**Neurospora crassa Aminodeoxychorismate lyase (NCU04246) [V5ILP1]**

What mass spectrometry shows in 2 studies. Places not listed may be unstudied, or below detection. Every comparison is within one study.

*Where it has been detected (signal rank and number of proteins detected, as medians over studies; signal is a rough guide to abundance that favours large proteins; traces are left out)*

cultured cells — no. 2200 of 3600 (1 study)
conidia — no. 2400 of 3600 (1 study)
mycelium — no. 2400 of 3600 (1 study)